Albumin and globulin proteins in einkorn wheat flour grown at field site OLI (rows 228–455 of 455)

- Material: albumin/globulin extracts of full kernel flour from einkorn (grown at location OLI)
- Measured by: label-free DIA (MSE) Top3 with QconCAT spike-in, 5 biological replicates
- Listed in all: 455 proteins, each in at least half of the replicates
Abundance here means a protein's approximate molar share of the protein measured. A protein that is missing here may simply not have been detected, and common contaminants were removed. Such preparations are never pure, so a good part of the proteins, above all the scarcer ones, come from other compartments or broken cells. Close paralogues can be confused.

| id | protein name | amount (%) | seen in |
| --- | --- | --- | --- |
| Tahsp17.3 | Heat shock protein 17.3 | 0.071 | 5/5 |
| TRITD_4Bv1G040400 | Uncharacterized protein | 0.071 | 5/5 |
| LOC123180067 | Cupin type-1 domain-containing protein | 0.071 | 5/5 |
| LOC542908 | Uncharacterized protein | 0.071 | 5/5 |
| TRIUR3_18164 | Phosphoglucomutase, cytoplasmic | 0.07 | 5/5 |
| B8XU59 | Low molecular weight glutenin | 0.07 | 5/5 |
| TRITD_4Av1G000240 | 40S ribosomal protein SA | 0.068 | 5/5 |
| LOC123104012 | Uncharacterized protein | 0.067 | 5/5 |
| GPD1 | Glyceraldehyde-3-phosphate dehydrogenase | 0.067 | 5/5 |
| LOC100037540 | Carboxypeptidase | 0.066 | 4/5 |
| LOC123046487 | Uncharacterized protein | 0.066 | 5/5 |
| TRIUR3_02356 | Gamma-hordein-3 | 0.066 | 5/5 |
| TRITD_2Bv1G089710 | Beta-amylase | 0.065 | 5/5 |
| TRITD_5Bv1G214030 | Uncharacterized protein | 0.065 | 5/5 |
| agpl | Glucose-1-phosphate adenylyltransferase | 0.064 | 5/5 |
| LOC123189414 | Aldose 1-epimerase | 0.064 | 5/5 |
| TRITD_4Av1G010230 | Uncharacterized protein | 0.064 | 5/5 |
| TRAES_3BF117100180CFD_c1 | phosphoenolpyruvate carboxylase | 0.063 | 5/5 |
| LOC543068 | Thioredoxin | 0.063 | 5/5 |
| TRITD_5Bv1G004610 | Uncharacterized protein | 0.062 | 5/5 |
| TRITD_3Av1G281830 | Cytochrome b5 heme-binding domain-containing protein | 0.062 | 5/5 |
| TRIUR3_16780 | PMEI domain-containing protein | 0.061 | 5/5 |
| A0A3B5XV32 | Cupin type-1 domain-containing protein | 0.06 | 5/5 |
| TRITD_5Av1G157760 | HATPase_c domain-containing protein | 0.06 | 5/5 |
| TRAES_3BF072300070CFD_c1 | Peroxidase | 0.06 | 4/5 |
| TRIUR3_18141 | Chitinase 2 | 0.06 | 5/5 |
| TRITD_7Av1G088430 | Uncharacterized protein | 0.059 | 5/5 |
| A0A3B5YRR0 | Chymotrypsin inhibitor-2 | 0.059 | 4/5 |
| TRITD_1Av1G021620 | Uncharacterized protein | 0.059 | 5/5 |
| TRITD_1Av1G143620 | Peptidase_M24 domain-containing protein | 0.059 | 5/5 |
| TRIUR3_24152 | SHSP domain-containing protein | 0.058 | 5/5 |
| TRIUR3_10578 | 40S ribosomal protein S20 | 0.058 | 5/5 |
| TRITD_3Av1G035580 | SHSP domain-containing protein | 0.058 | 5/5 |
| Glu-1Ax2.1 | High molecular weight glutenin 1Ax2.1 | 0.058 | 5/5 |
| TCTP | Translationally controlled tumor protein | 0.058 | 5/5 |
| TRITD_4Bv1G062200 | Uncharacterized protein | 0.057 | 5/5 |
| CAMPLR22A2D_LOCUS1134 | Cysteine proteinase inhibitor | 0.056 | 5/5 |
| TRITD_2Av1G269140 | Uncharacterized protein | 0.056 | 5/5 |
| LOC101290610 | 4-hydroxy-7-methoxy-3-oxo-3,4-dihydro-2H-1,4-benzoxazin-2-yl glucosidebeta-D-glucosidase | 0.056 | 5/5 |
| TRITD_4Bv1G013050 | 14_3_3 domain-containing protein | 0.056 | 5/5 |
| Q43216 | Histone H2B.5 | 0.055 | 5/5 |
| TRITD_1Bv1G024840 | Cupin type-1 domain-containing protein | 0.055 | 5/5 |
| LOC123088391 | AAI domain-containing protein | 0.055 | 5/5 |
| A0A3B6RQL1 | Phosphoglycerate kinase | 0.055 | 5/5 |
| TRITD_1Av1G219760 | Malate dehydrogenase | 0.055 | 5/5 |
| TRITD_1Av1G113230 | Uncharacterized protein | 0.054 | 5/5 |
| TRITD_1Bv1G022920 | Uncharacterized protein | 0.054 | 5/5 |
| LOC123182917 | Uncharacterized protein | 0.054 | 5/5 |
| TRITD_5Av1G219140 | Ribos_L4_asso_C domain-containing protein | 0.054 | 5/5 |
| LOC123087362 | 5-methyltetrahydropteroyltriglutamate--homocysteine S-methyltransferase | 0.053 | 5/5 |
| TRITD_3Av1G209900 | Uncharacterized protein | 0.053 | 5/5 |
| TRIUR3_27165 | Phosphoenolpyruvate carboxylase 2 | 0.053 | 5/5 |
| LOC123070589 | Peroxiredoxin | 0.053 | 5/5 |
| TRITD_2Bv1G024010 | Amine oxidase | 0.053 | 5/5 |
| LOC123107144 | Uncharacterized protein | 0.052 | 5/5 |
| LOC123110140 | Thaumatin-like protein | 0.052 | 5/5 |
| P84965 | Defensin Tk-AMP-D1.1 | 0.052 | 5/5 |
| TRITD_4Av1G156730 | Uncharacterized protein | 0.051 | 5/5 |
| TRITD_2Av1G032620 | Xylose isomerase | 0.051 | 5/5 |
| TRITD_5Av1G160400 | Uncharacterized protein | 0.051 | 5/5 |
| A0A3B6GV05 | Phytocyanin domain-containing protein | 0.05 | 5/5 |
| TRITD_3Bv1G161480 | malic domain-containing protein | 0.049 | 5/5 |
| LOC123150303 | Bifunctional inhibitor/plant lipid transfer protein/seed storage helical domain-containing protein | 0.049 | 5/5 |
| TRITD_2Av1G082440 | Uncharacterized protein | 0.049 | 5/5 |
| LOC123066247 | Uncharacterized protein | 0.048 | 3/5 |
| LOC123107426 | PKS_ER domain-containing protein | 0.048 | 5/5 |
| A0A3B6TH67 | Glyco_hydro_18 domain-containing protein | 0.048 | 5/5 |
| LOC123070845 | Heat shock protein 70 | 0.047 | 5/5 |
| LOC123078150 | Cysteine proteinase inhibitor | 0.047 | 5/5 |
| LOC123058547 | Uncharacterized protein | 0.047 | 5/5 |
| LOC123098555 | Uncharacterized protein | 0.047 | 5/5 |
| LOC123111177 | Uncharacterized protein | 0.047 | 5/5 |
| TRIUR3_29139 | Embryonic protein DC-8 | 0.047 | 5/5 |
| TRITD_5Av1G232950 | Uncharacterized protein | 0.046 | 5/5 |
| TRIUR3_00911 | Uncharacterized protein | 0.046 | 5/5 |
| TRITD_4Av1G029970 | Metallophos domain-containing protein | 0.046 | 5/5 |
| glo-3B | Globulin 3B | 0.046 | 4/5 |
| LOC123116545 | Uncharacterized protein | 0.045 | 5/5 |
| TRITD_7Av1G163420 | Gp_dh_N domain-containing protein | 0.045 | 5/5 |
| TRITD_4Av1G198150 | Uncharacterized protein | 0.045 | 5/5 |
| TRIUR3_24891 | Uncharacterized protein | 0.045 | 5/5 |
| TRITD_1Av1G043470 | Dihydrolipoyl dehydrogenase | 0.044 | 5/5 |
| TRITD_1Av1G180370 | Uncharacterized protein | 0.044 | 5/5 |
| TRITD_3Av1G173680 | Chitin-binding type-1 domain-containing protein | 0.044 | 5/5 |
| TRITD_1Bv1G217520 | Ldh_1_C domain-containing protein | 0.044 | 5/5 |
| LOC123127443 | phosphoenolpyruvate carboxylase | 0.044 | 5/5 |
| TRITD_1Bv1G001930 | Peptidyl-prolyl cis-trans isomerase | 0.043 | 5/5 |
| TRITD_7Av1G084520 | Formate dehydrogenase, mitochondrial | 0.042 | 5/5 |
| CBP2 | Serine carboxypeptidase 2 | 0.042 | 5/5 |
| TRITD_3Av1G240310 | AA_TRNA_LIGASE_II domain-containing protein | 0.042 | 5/5 |
| TRITD_1Av1G039990 | Uncharacterized protein | 0.041 | 5/5 |
| A0A3B6GUP3 | Heat shock protein 70 | 0.041 | 5/5 |
| LOC123106366 | Thaumatin-like protein | 0.041 | 5/5 |
| TRIUR3_16950 | SHSP domain-containing protein | 0.04 | 5/5 |
| TSA | 2-Cys peroxiredoxin BAS1, chloroplastic | 0.04 | 5/5 |
| CAMPLR22A2D_LOCUS5051 | Uncharacterized protein | 0.04 | 5/5 |
| TRITD_2Bv1G158440 | Aldo_ket_red domain-containing protein | 0.04 | 5/5 |
| LOC123185508 | Endoglucanase | 0.04 | 5/5 |
| LOC123186422 | Plant antimicrobial peptide domain-containing protein | 0.04 | 5/5 |
| A0A3B6NTB1 | AAI domain-containing protein | 0.04 | 5/5 |
| CYP23-a | Peptidyl-prolyl cis-trans isomerase | 0.039 | 5/5 |
| TRITD_5Av1G227940 | Phytocyanin domain-containing protein | 0.039 | 5/5 |
| A0A455QTE1 | Alpha-gliadin | 0.039 | 5/5 |
| TRAES_3BF048500040CFD_c1 | Uncharacterized protein | 0.039 | 5/5 |
| TRIUR3_07263 | Uncharacterized protein | 0.038 | 5/5 |
| LOC123085748 | Ricin B-type lectin domain-containing protein | 0.038 | 5/5 |
| LOC123063722 | Pectin acetylesterase | 0.038 | 5/5 |
| TRITD_4Av1G200750 | RRM domain-containing protein | 0.038 | 4/5 |
| TRITD_3Av1G030990 | Uncharacterized protein | 0.038 | 5/5 |
| Glu-By | HMW-glutenin By subunit | 0.038 | 5/5 |
| LOC123143951 | 30S ribosomal protein S11, chloroplastic | 0.037 | 5/5 |
| TRAES_3BF087800010CFD_c1 | Malate dehydrogenase | 0.037 | 5/5 |
| LOC123061608 | Malate dehydrogenase | 0.037 | 5/5 |
| TRITD_1Av1G107050 | Uncharacterized protein | 0.037 | 5/5 |
| A0A3B5ZW34 | Uncharacterized protein | 0.037 | 5/5 |
| Glu-A1-2 | High-molecular-weight glutenin subunit | 0.037 | 5/5 |
| TRITD_2Av1G148430 | Eukaryotic translation initiation factor 5A | 0.036 | 5/5 |
| B0FRH4 | Aspartate aminotransferase | 0.036 | 5/5 |
| TRIUR3_05357 | RNase H domain-containing protein | 0.036 | 5/5 |
| TRITD_3Bv1G067600 | WHy domain-containing protein | 0.036 | 5/5 |
| LOC100146095 | Cupin type-1 domain-containing protein | 0.036 | 5/5 |
| A0A3B6A1L0 | Uncharacterized protein | 0.036 | 5/5 |
| TRITD_6Av1G037160 | Histone H2A | 0.036 | 5/5 |
| hsp101b-A | Heat shock protein 101 | 0.035 | 5/5 |
| xi-IIA | Xylanase inhibitor | 0.035 | 5/5 |
| TRITD_4Bv1G160070 | Uncharacterized protein | 0.035 | 5/5 |
| TRITD_2Bv1G036540 | PA domain-containing protein | 0.035 | 5/5 |
| TRITD_5Av1G198170 | MBD domain-containing protein | 0.035 | 5/5 |
| LOC542894 | Bifunctional inhibitor/plant lipid transfer protein/seed storage helical domain-containing protein | 0.035 | 4/5 |
| TRITD_7Av1G007490 | 6PGD domain-containing protein | 0.035 | 5/5 |
| A0A3B6SMC2 | Ubiquitin-like domain-containing protein | 0.035 | 5/5 |
| TRITD_7Av1G226520 | Uncharacterized protein | 0.034 | 5/5 |
| TRIUR3_09843 | Superoxide dismutase | 0.034 | 3/5 |
| TRIUR3_19903 | Phosphoglycerate kinase | 0.034 | 4/5 |
| TRITD_2Bv1G182460 | Uncharacterized protein | 0.034 | 5/5 |
| LOC123133789 | Uncharacterized protein | 0.034 | 5/5 |
| TRITD_1Av1G189920 | Flavodoxin-like domain-containing protein | 0.034 | 5/5 |
| TRITD_7Bv1G119040 | Uncharacterized protein | 0.034 | 5/5 |
| LOC123185520 | SHSP domain-containing protein | 0.033 | 5/5 |
| TRITD_1Av1G176390 | Uncharacterized protein | 0.033 | 5/5 |
| TRIUR3_10394 | SHSP domain-containing protein | 0.033 | 4/5 |
| TRITD_6Av1G009400 | AAI domain-containing protein | 0.033 | 5/5 |
| WMAI | Monomeric alpha-amylase inhibitor | 0.033 | 5/5 |
| Glu-1Vb | High molecular weight glutenin subunit | 0.033 | 5/5 |
| LOC123079991 | Fructose-bisphosphate aldolase | 0.032 | 5/5 |
| LOC543244 | Heat shock protein 90 | 0.032 | 5/5 |
| TRITD_1Bv1G212010 | DnaJ_C domain-containing protein | 0.032 | 5/5 |
| LOC123105439 | H15 domain-containing protein | 0.032 | 5/5 |
| CAMPLR22A2D_LOCUS1202 | 4-hydroxy-7-methoxy-3-oxo-3,4-dihydro-2H-1,4-benzoxazin-2-yl glucosidebeta-D-glucosidase | 0.032 | 3/5 |
| TRIUR3_05314 | Uncharacterized protein | 0.031 | 5/5 |
| glu-1A-1 | Glutenin HMW subunit 1Ax | 0.031 | 5/5 |
| Glu-Ax | High molecular weight glutenin subunit | 0.031 | 5/5 |
| TRITD_3Bv1G281080 | Histone H2A | 0.03 | 5/5 |
| LOC123157961 | Aldose 1-epimerase | 0.03 | 5/5 |
| TRITD_1Bv1G076140 | Uncharacterized protein | 0.03 | 5/5 |
| TRITD_4Av1G002700 | Uncharacterized protein | 0.029 | 5/5 |
| TRITD_3Bv1G245150 | ATP synthase subunit alpha | 0.029 | 5/5 |
| hsp16.9a | 16.9a kDa heat-shock protein | 0.028 | 4/5 |
| Q52NZ6 | Low molecular weight glutenin subunit | 0.027 | 3/5 |
| TRITD_7Av1G052740 | Uncharacterized protein | 0.027 | 4/5 |
| TRITD_5Bv1G199600 | Uncharacterized protein | 0.027 | 3/5 |
| TRIUR3_04491 | 5-pentadecatrienyl resorcinol O-methyltransferase | 0.027 | 5/5 |
| TRITD_4Bv1G126530 | Uncharacterized protein | 0.027 | 5/5 |
| TRITD_7Bv1G227950 | Cupin type-1 domain-containing protein | 0.027 | 4/5 |
| tlxi | Thaumatin-like xylanase inhibitor | 0.027 | 4/5 |
| LOC123134215 | lactoylglutathione lyase | 0.027 | 4/5 |
| LOC123087337 | Zeamatin-like protein | 0.026 | 5/5 |
| TRITD_4Av1G033110 | SHSP domain-containing protein | 0.026 | 5/5 |
| hsp17.0 | 17.0 kDa heat-shock protein | 0.025 | 5/5 |
| TRITD_1Av1G009070 | Glucose-6-phosphate isomerase | 0.025 | 5/5 |
| T1NNA6 | Uncharacterized protein | 0.025 | 4/5 |
| LOC543318 | Beta-amylase | 0.024 | 5/5 |
| TRITD_5Bv1G039950 | Uncharacterized protein | 0.024 | 4/5 |
| LOC123049859 | Uncharacterized protein | 0.024 | 5/5 |
| TRITD_4Av1G223940 | Uncharacterized protein | 0.024 | 4/5 |
| TRITD_7Av1G247630 | Uncharacterized protein | 0.023 | 3/5 |
| LOC123134029 | BOWMAN_BIRK domain-containing protein | 0.023 | 5/5 |
| LOC123057618 | SHSP domain-containing protein | 0.023 | 5/5 |
| LOC123174596 | Uncharacterized protein | 0.023 | 5/5 |
| H9AXB3 | Serpin-N3.2 | 0.023 | 5/5 |
| A0A1P8DTB4 | Alpha-gliadin storage protein | 0.022 | 5/5 |
| LOC123169159 | Uncharacterized protein | 0.022 | 5/5 |
| TRITD_4Av1G053880 | Uncharacterized protein | 0.022 | 5/5 |
| TRITD_3Bv1G094500 | Uncharacterized protein | 0.022 | 5/5 |
| A0A1D5UB33 | AAI domain-containing protein | 0.022 | 5/5 |
| LOC123186559 | O-methyltransferase domain-containing protein | 0.022 | 5/5 |
| A0A3B6TFV2 | Aldose 1-epimerase | 0.022 | 5/5 |
| B2LS26 | HMW glutenin subunit Ty-4 | 0.021 | 5/5 |
| A0A3B6H2L0 | Peroxidase | 0.02 | 5/5 |
| 5a2 | 5a2 protein | 0.02 | 3/5 |
| D3JUT3 | Xylanase inhibitor protein I | 0.02 | 4/5 |
| TRITD_4Av1G096940 | 14_3_3 domain-containing protein | 0.019 | 5/5 |
| TRIUR3_02353 | Avenin-3 | 0.019 | 3/5 |
| LOC123190672 | UDP-arabinopyranose mutase | 0.019 | 3/5 |
| T1MQY4 | Uncharacterized protein | 0.018 | 5/5 |
| LOC123056724 | BOWMAN_BIRK domain-containing protein | 0.018 | 5/5 |
| TRITD_2Av1G288880 | Uncharacterized protein | 0.018 | 5/5 |
| LOC123191086 | Uncharacterized protein | 0.018 | 5/5 |
| Q9ST57 | Serpin-Z2A | 0.017 | 5/5 |
| LOC543084 | Uncharacterized protein | 0.017 | 4/5 |
| T1NLG4 | Uncharacterized protein | 0.016 | 5/5 |
| B8XU49 | Gamma gliadin | 0.016 | 4/5 |
| Q6IVU6 | Dehydrin | 0.016 | 3/5 |
| LOC123105269 | SERPIN domain-containing protein | 0.015 | 5/5 |
| TRITD_1Bv1G177800 | AAI domain-containing protein | 0.015 | 3/5 |
| Q6UJY8 | Globulin | 0.015 | 3/5 |
| TRITD_3Bv1G271190 | Uncharacterized protein | 0.015 | 5/5 |
| LOC123156199 | Peroxiredoxin | 0.014 | 5/5 |
| TRIUR3_26997 | Peroxiredoxin | 0.014 | 5/5 |
| LOC123141109 | Endoglucanase | 0.012 | 3/5 |
| hsp101C-A | Heat shock protein | 0.012 | 3/5 |
| CAMPLR22A2D_LOCUS2054 | Histone H2A | 0.012 | 4/5 |
| EM | Em protein CS41 | 0.011 | 3/5 |
| LOC123097754 | Gamma-interferon-inducible lysosomal thiol reductase | 0.01 | 4/5 |
| TRITD_3Bv1G012590 | SHSP domain-containing protein | 0.01 | 5/5 |
| LOC123097291 | 14_3_3 domain-containing protein | 0.0095 | 3/5 |
| TRITD_1Av1G132490 | Uncharacterized protein | 0.0092 | 4/5 |
| Q9ST58 | Serpin-Z1C | 0.0083 | 3/5 |
| LOC123124702 | Oleosin | 0.0081 | 5/5 |
| TRITD_5Av1G133030 | Oleosin | 0.0081 | 5/5 |
| LOC123106959 | Oleosin | 0.0081 | 5/5 |
| s-2 | S-2 | 0.0071 | 3/5 |
| TRITD_6Bv1G204270 | Uncharacterized protein | 0.0062 | 5/5 |
| Q8W192 | Dehydrin WZY1-1 | 0.0062 | 5/5 |
| LOC123128716 | Uncharacterized protein | 0.0062 | 5/5 |
| A5HE29 | Dimeric alpha-amylase inhibitor | 0.0059 | 3/5 |
| Q6J162 | S-type low molecular weight glutenin L4-292 | 0.0044 | 3/5 |
| Q43691 | Trypsin/alpha-amylase inhibitor CMX2 | 0.0042 | 3/5 |